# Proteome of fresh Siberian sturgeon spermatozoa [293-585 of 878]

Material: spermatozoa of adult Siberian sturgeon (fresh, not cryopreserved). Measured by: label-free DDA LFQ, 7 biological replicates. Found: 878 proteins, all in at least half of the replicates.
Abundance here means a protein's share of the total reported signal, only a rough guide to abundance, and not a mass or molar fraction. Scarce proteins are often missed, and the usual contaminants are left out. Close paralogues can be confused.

rank	id	protein	amount (%)	found in
293	XP_033899595.2	serine protease 27-like	0.042	7/7
294	XP_033897110.1	26S proteasome non-ATPase regulatory subunit 12	0.042	7/7
295	XP_033886350.2	inorganic pyrophosphatase-like	0.042	7/7
296	XP_033869101.2	serum albumin 2-like	0.042	7/7
297	XP_033905542.2	protein disulfide-isomerase A3-like	0.042	7/7
298	XP_033890686.2	MICOS complex subunit MIC60 isoform X4	0.041	7/7
299	XP_034781603.1	cilia- and flagella-associated protein 43 isoform X3	0.041	7/7
300	XP_033876953.1	T-complex protein 1 subunit alpha-like isoform X1	0.041	7/7
301	XP_033899345.1	26S proteasome non-ATPase regulatory subunit 14	0.041	7/7
302	XP_034764870.1	V-type proton ATPase subunit G 1-like	0.041	7/7
303	XP_033908985.1	tctex1 domain-containing protein 3	0.041	7/7
304	XP_033899170.1	coiled-coil domain-containing protein 113-like	0.04	7/7
305	XP_033891199.2	methylmalonate-semialdehyde dehydrogenase [acylating], mitochondrial isoform X2	0.04	7/7
306	XP_033902264.1	ran-specific GTPase-activating protein-like	0.04	7/7
307	XP_033898186.2	inactive serine/threonine-protein kinase VRK3-like isoform X2	0.04	7/7
308	XP_034759445.1	complex I assembly factor ACAD9, mitochondrial-like	0.039	7/7
309	XP_033890850.2	stabilizer of axonemal microtubules 2-like	0.039	7/7
310	XP_033869656.1	ribose-5-phosphate isomerase	0.039	7/7
311	XP_034764945.1	argininosuccinate synthase-like	0.038	7/7
312	XP_034763057.1	outer dense fiber protein 3-like	0.038	7/7
313	XP_034782216.1	cilia- and flagella-associated protein 54-like	0.038	7/7
314	XP_033912318.2	coiled-coil domain-containing protein 105	0.038	7/7
315	XP_033901090.1	long-chain specific acyl-CoA dehydrogenase, mitochondrial	0.038	7/7
316	XP_033863465.1	profilin-1-like	0.038	7/7
317	XP_033870448.1	protein C9orf135 homolog	0.038	7/7
318	XP_033857212.2	microsomal glutathione S-transferase 3-like	0.038	7/7
319	XP_034782934.1	serine/threonine-protein phosphatase 2B catalytic subunit alpha isoform-like isoform X3	0.038	7/7
320	XP_034766244.1	coiled-coil domain-containing protein 159-like	0.038	7/7
321	XP_033850881.1	NADH dehydrogenase [ubiquinone] 1 alpha subcomplex subunit 8-like	0.037	7/7
322	XP_034780860.1	cilia- and flagella-associated protein 251-like	0.037	7/7
323	XP_033899723.1	elongation factor 1-beta-like	0.037	6/7
324	XP_034758309.1	cytochrome b-c1 complex subunit 9-like	0.037	7/7
325	XP_033911529.1	26S proteasome non-ATPase regulatory subunit 11	0.037	7/7
326	XP_034758061.1	outer dense fiber protein 3-like protein 2	0.037	6/7
327	XP_033907965.1	cytochrome b-c1 complex subunit 8-like isoform X2	0.037	7/7
328	XP_034765352.1	serine/threonine-protein phosphatase 2A 65 kDa regulatory subunit A alpha isoform	0.037	7/7
329	XP_033885505.2	vesicle-associated membrane protein 2-like	0.037	4/7
330	XP_034769645.1	dnaJ homolog subfamily B member 6-like isoform X3	0.036	7/7
331	XP_034762120.1	nuclear migration protein nudC-like isoform X2	0.036	7/7
332	XP_033855591.2	WD repeat-containing protein 63	0.036	7/7
333	XP_033885465.2	WD repeat-containing protein 78	0.036	7/7
334	XP_033913112.1	26S proteasome non-ATPase regulatory subunit 3	0.036	7/7
335	QNM38101.1	succinate dehydrogenase complex flavoprotein subunit A	0.036	7/7
336	XP_033896624.2	coiled-coil domain-containing protein 40	0.036	7/7
337	XP_033891994.2	hydroxysteroid dehydrogenase-like protein 2	0.036	7/7
338	XP_033869955.2	asparagine--tRNA ligase, cytoplasmic	0.036	7/7
339	XP_033894325.2	26S proteasome non-ATPase regulatory subunit 1-like	0.036	7/7
340	XP_034781123.1	cytochrome c oxidase subunit 6A, mitochondrial-like	0.035	7/7
341	XP_033876256.2	glycogen debranching enzyme-like isoform X1	0.035	7/7
342	XP_034759177.1	EF-hand calcium-binding domain-containing protein 5-like	0.034	7/7
343	XP_033856428.1	casein kinase II subunit alpha-like	0.034	7/7
344	XP_034784267.1	dynein regulatory complex subunit 7	0.034	7/7
345	XP_033909258.1	outer dense fiber protein 3-like	0.033	7/7
346	XP_034776127.1	26S proteasome non-ATPase regulatory subunit 6	0.033	7/7
347	XP_034783316.1	transmembrane protein 260-like isoform X2	0.033	7/7
348	XP_033883699.2	leucine-rich repeat-containing protein 34-like isoform X3	0.033	7/7
349	XP_033858865.2	phosphoglucomutase-1 isoform X2	0.033	7/7
350	XP_034758343.1	fructose-1,6-bisphosphatase 1-like isoform X1	0.033	7/7
351	XP_034770495.1	armadillo repeat-containing protein 3-like, partial	0.033	7/7
352	XP_034775977.1	histidine triad nucleotide-binding protein 1-like isoform X2	0.033	7/7
353	XP_034761951.1	dynein heavy chain 12, axonemal	0.033	7/7
354	XP_034760339.1	uncharacterized HIT-like protein Synpcc7942_1390	0.033	7/7
355	XP_034780019.1	vesicle-trafficking protein SEC22b isoform X2	0.033	7/7
356	XP_034763204.1	Bardet-Biedl syndrome 4 protein-like isoform X1	0.033	5/7
357	XP_033885198.2	sodium/potassium-transporting ATPase subunit beta-3-like	0.032	7/7
358	XP_034766195.1	dihydropyrimidinase-related protein 1-like isoform X6	0.032	7/7
359	XP_033907636.1	dynein regulatory complex subunit 3	0.032	7/7
360	XP_033911269.1	26S proteasome regulatory subunit 8	0.032	7/7
361	XP_033863650.2	D-3-phosphoglycerate dehydrogenase-like isoform X2	0.032	7/7
362	XP_034780217.1	vesicle-associated membrane protein 8-like	0.031	7/7
363	XP_033854826.2	3-hydroxyisobutyrate dehydrogenase, mitochondrial-like	0.031	7/7
364	XP_033854775.2	protein FAM92A-like isoform X1	0.031	7/7
365	XP_033886273.2	septin-9 isoform X1	0.031	7/7
366	XP_033909540.1	rho GTPase-activating protein 1	0.031	7/7
367	XP_034765227.1	EF-hand calcium-binding domain-containing protein 3-like	0.031	7/7
368	XP_034765212.1	zona pellucida-binding protein 2-like	0.031	7/7
369	XP_034762037.1	hydroxymethylglutaryl-CoA lyase, mitochondrial-like isoform X2	0.031	7/7
370	XP_034758656.1	phosphorylase b kinase regulatory subunit alpha, skeletal muscle isoform-like isoform X3	0.03	7/7
371	XP_034777709.1	high mobility group protein B2-like	0.03	7/7
372	XP_033900395.1	NADH-ubiquinone oxidoreductase 75 kDa subunit, mitochondrial	0.03	7/7
373	XP_034776527.1	cytochrome b-c1 complex subunit 7-like	0.03	7/7
374	XP_034778728.1	NAD(P) transhydrogenase, mitochondrial	0.03	7/7
375	XP_034783039.1	enoyl-CoA delta isomerase 1, mitochondrial-like	0.03	7/7
376	XP_034765688.1	26S proteasome regulatory subunit 6B	0.029	7/7
377	XP_033908861.1	NADH dehydrogenase [ubiquinone] 1 beta subcomplex subunit 10	0.029	7/7
378	XP_034757525.1	acetyl-CoA carboxylase-like isoform X4	0.029	7/7
379	XP_033890639.2	uncharacterized protein C4orf45 isoform X2	0.029	7/7
380	XP_033883449.2	lymphocyte expansion molecule-like	0.029	7/7
381	XP_034782980.1	sideroflexin-1	0.028	7/7
382	XP_033899367.1	NADH dehydrogenase [ubiquinone] 1 beta subcomplex subunit 3-like	0.028	7/7
383	XP_033854252.1	GDP-L-fucose synthase-like	0.028	7/7
384	XP_033870032.1	thioredoxin-like protein 1	0.028	7/7
385	XP_033856295.2	cilia- and flagella-associated protein 65	0.028	7/7
386	XP_033885828.2	BTB/POZ domain-containing protein 16 isoform X1	0.028	7/7
387	XP_034779818.1	UV excision repair protein RAD23 homolog B-like	0.028	7/7
388	XP_034777095.1	testicular haploid expressed gene protein-like	0.028	7/7
389	XP_034769417.1	1-phosphatidylinositol 4,5-bisphosphate phosphodiesterase delta-1-like isoform X3	0.027	7/7
390	XP_033894258.2	14-3-3 protein beta/alpha isoform X2	0.027	6/7
391	XP_033887900.2	nuclear pore complex protein Nup107-like	0.027	7/7
392	XP_034762635.1	outer dense fiber protein 3-like	0.027	7/7
393	XP_034782828.1	serine hydroxymethyltransferase, cytosolic	0.027	7/7
394	XP_033901033.1	phosphatidylinositol transfer protein beta isoform isoform X2	0.027	7/7
395	XP_034766425.1	syntaxin-binding protein 2 isoform X1	0.027	7/7
396	XP_033855795.1	NADH dehydrogenase [ubiquinone] 1 beta subcomplex subunit 9	0.027	7/7
397	XP_034760982.1	NADH dehydrogenase [ubiquinone] iron-sulfur protein 3, mitochondrial-like	0.026	7/7
398	XP_034763390.1	peptidyl-prolyl cis-trans isomerase B	0.026	7/7
399	XP_034776280.1	testis-specific serine/threonine-protein kinase 6-like	0.026	7/7
400	XP_034762716.1	spermatogenesis-associated protein 4 isoform X1	0.026	7/7
401	XP_034760986.1	protein DDI1 homolog 2-like isoform X2	0.026	7/7
402	XP_034765857.1	RIIa domain-containing protein 1	0.026	7/7
403	XP_034758287.1	14-3-3 protein eta isoform X2	0.026	7/7
404	XP_033898290.2	26S proteasome non-ATPase regulatory subunit 7	0.026	7/7
405	XP_033906216.1	peptidyl-tRNA hydrolase 2, mitochondrial-like	0.026	7/7
406	XP_034765969.1	26S proteasome non-ATPase regulatory subunit 4	0.026	7/7
407	XP_033869455.1	dihydropteridine reductase-like	0.026	7/7
408	XP_033870365.2	coiled-coil domain-containing protein 96-like	0.026	7/7
409	XP_033888187.2	NADH dehydrogenase [ubiquinone] 1 alpha subcomplex subunit 9, mitochondrial-like	0.026	7/7
410	XP_033911612.1	importin subunit beta-1	0.026	7/7
411	XP_034761261.1	26S proteasome regulatory subunit 10B	0.026	7/7
412	XP_033897142.1	protein disulfide-isomerase-like	0.025	7/7
413	XP_033901575.2	MORN repeat-containing protein 3-like	0.025	7/7
414	XP_033855263.1	probable C-mannosyltransferase DPY19L1	0.025	7/7
415	XP_033855796.2	vimentin-like	0.025	7/7
416	XP_033896507.2	MYCBP-associated protein-like	0.025	7/7
417	XP_033909530.1	carnitine O-palmitoyltransferase 1, liver isoform-like isoform X2	0.024	7/7
418	XP_033888033.2	protein CASC1 isoform X3	0.024	7/7
419	XP_034765821.1	chloride intracellular channel protein 1-like	0.024	7/7
420	XP_033905766.2	meiosis-specific nuclear structural protein 1-like	0.024	7/7
421	XP_033895377.2	centrosomal protein of 112 kDa-like isoform X1	0.024	7/7
422	XP_034777005.1	tetratricopeptide repeat protein 29	0.024	7/7
423	XP_033913054.1	proteasome subunit beta type-3	0.023	7/7
424	XP_033912937.2	leucine-rich repeat-containing protein 37A3-like	0.023	7/7
425	XP_033858711.2	centrosomal protein of 70 kDa isoform X3	0.023	5/7
426	XP_033862262.2	stomatin-like protein 2, mitochondrial	0.023	7/7
427	XP_034760759.1	phosphopantothenate--cysteine ligase	0.023	7/7
428	XP_034760667.1	zinc finger MYND domain-containing protein 12-like	0.023	7/7
429	XP_033899676.2	putative malate dehydrogenase 1B	0.023	7/7
430	XP_033891188.2	electron transfer flavoprotein-ubiquinone oxidoreductase, mitochondrial	0.023	7/7
431	XP_033901807.1	transmembrane emp24 domain-containing protein 2 isoform X2	0.023	7/7
432	XP_034762094.1	CAAX prenyl protease 1 homolog	0.023	7/7
433	XP_034781370.1	septin-2 isoform X2	0.023	7/7
434	XP_033873209.2	aldo-keto reductase family 1 member A1-B-like	0.023	7/7
435	XP_033884026.2	protein FAM183B-like	0.022	7/7
436	XP_033849836.2	leucine-rich repeat-containing protein 71 isoform X6	0.022	7/7
437	XP_033879657.2	calcium/calmodulin-dependent 3,5-cyclic nucleotide phosphodiesterase 1A-like isoform X4	0.022	7/7
438	XP_033912536.1	mitochondrial import receptor subunit TOM40 homolog	0.022	7/7
439	XP_034759028.1	ras-related protein Rap-2c	0.022	7/7
440	XP_034782806.1	ubiquitin carboxyl-terminal hydrolase 7 isoform X3	0.022	7/7
441	XP_034759897.1	6-phosphofructo-2-kinase/fructose-2,6-bisphosphatase 4 isoform X3	0.022	6/7
442	XP_033902217.2	phosphatidylethanolamine-binding protein 1-like	0.022	7/7
443	XP_033896534.2	cytochrome b5-like	0.022	7/7
444	XP_034777062.1	uncharacterized protein LOC117420656 isoform X4	0.022	7/7
445	XP_034782108.1	V-type proton ATPase subunit E 1-like	0.022	7/7
446	XP_034773877.1	serpin B6-like	0.021	7/7
447	XP_034760704.1	pyruvate dehydrogenase protein X component, mitochondrial-like	0.021	7/7
448	XP_033898558.2	phosphorylase b kinase regulatory subunit beta-like isoform X3	0.021	7/7
449	XP_033899204.1	nuclear pore complex protein Nup93 isoform X1	0.021	7/7
450	XP_033902840.2	ADP-dependent glucokinase-like	0.021	6/7
451	XP_033884232.2	glutamate--cysteine ligase regulatory subunit-like	0.021	7/7
452	XP_033871194.1	membrane-associated progesterone receptor component 2	0.021	7/7
453	XP_034781973.1	growth hormone-inducible transmembrane protein	0.02	7/7
454	XP_034782650.1	ras-related protein Rab-24-like	0.02	7/7
455	XP_034782236.1	coiled-coil domain-containing protein 171-like	0.02	7/7
456	XP_034766253.1	glutaryl-CoA dehydrogenase, mitochondrial-like	0.02	7/7
457	XP_033907553.1	putative ammonium transporter 1	0.02	4/7
458	XP_034762556.1	enoyl-[acyl-carrier-protein] reductase, mitochondrial isoform X1	0.02	7/7
459	XP_033855330.1	tubulin beta-2B chain	0.02	7/7
460	XP_034783150.1	UPF0691 protein C9orf116 homolog	0.02	7/7
461	XP_034760868.1	voltage-gated potassium channel subunit beta-2 isoform X4	0.02	7/7
462	XP_034780702.1	26S proteasome non-ATPase regulatory subunit 2	0.02	7/7
463	XP_033852513.2	phosphatidylinositide phosphatase SAC2-like	0.02	7/7
464	XP_034761700.1	cysteine desulfurase, mitochondrial-like	0.02	7/7
465	XP_033906218.1	high mobility group protein B3-like	0.02	6/7
466	XP_034782347.1	nuclear pore complex protein Nup205 isoform X3	0.02	7/7
467	XP_033911504.2	26S proteasome non-ATPase regulatory subunit 13-like isoform X4	0.02	7/7
468	XP_033907301.1	FUN14 domain-containing protein 2	0.019	7/7
469	XP_034758799.1	protein ABHD11-like	0.019	7/7
470	XP_033909833.1	26S proteasome non-ATPase regulatory subunit 13-like	0.019	7/7
471	XP_034759677.1	POC1 centriolar protein homolog A-like	0.019	7/7
472	XP_034782514.1	uncharacterized protein LOC117431401	0.019	7/7
473	XP_033852520.2	serine--tRNA ligase, cytoplasmic	0.019	7/7
474	XP_033851419.2	MORN repeat-containing protein 5-like	0.019	7/7
475	XP_034760870.1	ATP-dependent RNA helicase DDX19B	0.019	7/7
476	XP_033862334.2	glutaredoxin-1-like	0.019	7/7
477	XP_034767648.1	NADH dehydrogenase [ubiquinone] iron-sulfur protein 4, mitochondrial-like	0.019	7/7
478	XP_034759848.1	protein SSUH2 homolog isoform X5	0.019	7/7
479	XP_033897525.1	aspartate aminotransferase, mitochondrial-like	0.019	7/7
480	XP_034761037.1	E3 ubiquitin-protein ligase UBR4-like	0.019	7/7
481	XP_033898022.1	V-type proton ATPase subunit d 1	0.019	7/7
482	XP_033856337.1	V-type proton ATPase subunit H-like	0.019	7/7
483	XP_033900538.1	translin isoform X1	0.019	7/7
484	XP_034765179.1	surfeit locus protein 4	0.019	6/7
485	XP_034765986.1	nucleoside diphosphate-linked moiety X motif 17 isoform X2	0.019	7/7
486	XP_033899432.2	protein pitchfork-like	0.019	7/7
487	XP_034781607.1	centrosomal protein POC5-like isoform X1	0.018	7/7
488	XP_033898633.1	testis, prostate and placenta-expressed protein-like	0.018	7/7
489	XP_033913912.1	ras-related protein Rab-5C	0.018	7/7
490	XP_034760969.1	alpha-enolase isoform X1	0.018	7/7
491	XP_034761985.1	schlafen-like protein 1	0.018	7/7
492	XP_034781247.1	syntaxin-2-like isoform X5	0.018	7/7
493	XP_034782450.1	radial spoke head 10 homolog B	0.018	7/7
494	XP_033895933.2	epsin-3-like isoform X2	0.018	5/7
495	XP_034764319.1	cyclin-dependent kinase-like 3	0.018	7/7
496	XP_033849860.2	metaxin-1	0.018	7/7
497	XP_033870812.2	WD repeat-containing protein 1	0.018	7/7
498	XP_033902938.1	serine/threonine-protein phosphatase PGAM5, mitochondrial-like isoform X1	0.018	7/7
499	XP_034767777.1	cilia- and flagella-associated protein 299	0.018	7/7
500	XP_033900037.1	alpha-aspartyl dipeptidase isoform X1	0.018	7/7
501	XP_034780857.1	26S proteasome non-ATPase regulatory subunit 9-like	0.018	7/7
502	XP_034769352.1	serine/threonine-protein kinase OSR1-like isoform X1	0.018	7/7
503	XP_033913023.1	V-type proton ATPase 116 kDa subunit a-like isoform X2	0.018	7/7
504	XP_033850662.1	proteasome subunit beta type-7 isoform X2	0.017	7/7
505	XP_034780875.1	28S ribosomal protein S36, mitochondrial-like isoform X2	0.017	6/7
506	XP_033850442.2	protein disulfide-isomerase A3-like	0.017	7/7
507	XP_034758447.1	AP-2 complex subunit beta isoform X4	0.017	7/7
508	XP_034780399.1	nucleoporin p54-like isoform X4	0.017	7/7
509	XP_033878119.2	transmembrane protein 53-like	0.017	7/7
510	XP_034761874.1	exportin-2-like	0.017	7/7
511	XP_033913958.1	mitochondrial carrier homolog 2-like	0.017	6/7
512	XP_034782210.1	1-phosphatidylinositol 4,5-bisphosphate phosphodiesterase zeta-1-like	0.017	7/7
513	XP_033913266.1	phosphatidylinositol 5-phosphate 4-kinase type-2 beta-like	0.017	7/7
514	XP_033855965.1	acidic amino acid decarboxylase GADL1-like isoform X1	0.016	7/7
515	XP_033850677.1	cilia- and flagella-associated protein 157	0.016	7/7
516	XP_033886620.2	insulin-degrading enzyme-like isoform X2	0.016	7/7
517	ANG43971.1	cytochrome c oxidase subunit I (mitochondrion)	0.016	6/7
518	XP_034758221.1	vacuolar protein sorting-associated protein 29 isoform X2	0.016	7/7
519	XP_034759315.1	MICOS complex subunit mic25-a-like	0.016	7/7
520	XP_034781413.1	protein unc-119 homolog B-like	0.016	7/7
521	XP_033861020.2	lipoamide acyltransferase component of branched-chain alpha-keto acid dehydrogenase complex, mitochondrial-like	0.016	7/7
522	XP_034776185.1	NADH dehydrogenase [ubiquinone] 1 alpha subcomplex subunit 7-like	0.016	7/7
523	XP_033878914.2	cullin-associated NEDD8-dissociated protein 1-like isoform X2	0.016	7/7
524	XP_034757461.1	beta-adrenergic receptor kinase 2	0.016	7/7
525	XP_033856858.2	acyl-coenzyme A thioesterase 13	0.016	6/7
526	XP_034762068.1	probable histone deacetylase 1-B	0.016	7/7
527	XP_033897969.1	glutathione S-transferase kappa 1	0.016	7/7
528	XP_033873479.2	axonemal dynein light chain domain-containing protein 1 isoform X2	0.016	7/7
529	XP_034760227.1	protein/nucleic acid deglycase DJ-1-like	0.016	7/7
530	XP_033862796.2	uncharacterized protein C2orf81 homolog isoform X1	0.016	7/7
531	XP_034763921.1	dnaJ homolog subfamily C member 5	0.016	7/7
532	XP_033855036.1	NADH dehydrogenase [ubiquinone] iron-sulfur protein 6, mitochondrial-like	0.016	7/7
533	XP_033886969.2	testis-expressed protein 43-like	0.016	7/7
534	XP_034766437.1	paralemmin-3 isoform X3	0.016	7/7
535	XP_034783125.1	cofilin-2 isoform X2	0.016	7/7
536	XP_033875447.2	acylamino-acid-releasing enzyme isoform X2	0.015	7/7
537	XP_034760645.1	coiled-coil domain-containing protein 27-like	0.015	7/7
538	XP_034758705.1	lissencephaly-1 homolog A	0.015	7/7
539	XP_033869884.2	frataxin, mitochondrial-like	0.015	7/7
540	XP_033856145.1	ras-related protein Ral-A	0.015	7/7
541	XP_034761941.1	cilia- and flagella-associated protein 100-like isoform X2	0.015	7/7
542	XP_033897347.2	translin-associated factor X-interacting protein 1-like isoform X3	0.015	7/7
543	XP_033890412.2	3-hydroxybutyrate dehydrogenase type 2	0.015	7/7
544	XP_034766285.1	uncharacterized protein LOC117409851	0.015	5/7
545	XP_033893040.2	protein phosphatase 1A isoform X2	0.015	7/7
546	XP_034767745.1	WD repeat-containing protein 54-like isoform X2	0.015	7/7
547	XP_034781270.1	NADH dehydrogenase [ubiquinone] 1 beta subcomplex subunit 4-like	0.015	7/7
548	XP_033884689.2	NADH dehydrogenase [ubiquinone] 1 beta subcomplex subunit 5, mitochondrial-like	0.015	6/7
549	XP_033870108.2	LRP2-binding protein isoform X1	0.015	7/7
550	XP_033913550.1	transaldolase-like	0.015	7/7
551	XP_033907951.1	NADH dehydrogenase [ubiquinone] 1 alpha subcomplex subunit 2-like	0.015	7/7
552	XP_034780508.1	armadillo-like helical domain containing protein 1	0.015	7/7
553	XP_033913452.2	cytosolic 5-nucleotidase 3-like isoform X2	0.015	7/7
554	XP_033878776.2	peroxiredoxin-6	0.015	7/7
555	XP_033893259.2	acyl-coenzyme A thioesterase 1-like	0.015	7/7
556	XP_034765039.1	Sjoegren syndrome nuclear autoantigen 1 homolog	0.015	7/7
557	XP_033907647.1	transmembrane protein 11, mitochondrial-like	0.015	7/7
558	XP_034780779.1	long-chain-fatty-acid--CoA ligase 3-like, partial	0.015	4/7
559	XP_034760973.1	vesicle-associated membrane protein 3-like	0.014	7/7
560	XP_033888490.2	leukotriene A-4 hydrolase-like	0.014	7/7
561	XP_033856807.1	vesicle-associated membrane protein-associated protein A-like isoform X1	0.014	7/7
562	XP_033850822.1	mitochondrial-processing peptidase subunit alpha	0.014	7/7
563	XP_033911526.1	vesicle-fusing ATPase isoform X3	0.014	7/7
564	XP_034766341.1	6-phosphogluconolactonase-like	0.014	7/7
565	XP_034765787.1	sialidase-1-like	0.014	7/7
566	XP_033902180.2	aminopeptidase B	0.014	7/7
567	XP_033891214.2	S-methyl-5-thioadenosine phosphorylase isoform X3	0.014	7/7
568	XP_033909663.1	dickkopf-related protein 3-like	0.014	7/7
569	XP_033903216.2	secretory carrier-associated membrane protein 2-like	0.014	5/7
570	XP_033913762.2	L-lactate dehydrogenase A chain-like	0.014	7/7
571	XP_033913518.1	AP-2 complex subunit alpha-2 isoform X1	0.014	7/7
572	XP_033877266.2	nucleoporin NUP35-like isoform X2	0.014	6/7
573	XP_033886225.2	cytochrome b-c1 complex subunit 2, mitochondrial-like	0.014	6/7
574	XP_034779975.1	endoplasmic reticulum metallopeptidase 1-like	0.013	7/7
575	XP_034780256.1	enolase-phosphatase E1-like	0.013	5/7
576	XP_034783165.1	mannosylglucosyl-3-phosphoglycerate phosphatase-like	0.013	7/7
577	XP_033854405.1	ubiquitin carboxyl-terminal hydrolase 14-like isoform X1	0.013	7/7
578	XP_034759307.1	uncharacterized protein LOC117412543	0.013	7/7
579	XP_034783590.1	V-type proton ATPase subunit D	0.013	7/7
580	XP_033899328.1	putative methyltransferase DDB_G0268948	0.013	7/7
581	XP_033890660.2	cilia- and flagella-associated protein 99	0.013	7/7
582	XP_033855012.1	ER membrane protein complex subunit 2	0.013	7/7
583	XP_034758896.1	aldehyde dehydrogenase family 3 member A2-like isoform X2	0.013	7/7
584	XP_034765160.1	delta-aminolevulinic acid dehydratase isoform X3	0.013	6/7
585	XP_034760211.1	dnaJ homolog subfamily C member 11	0.013	7/7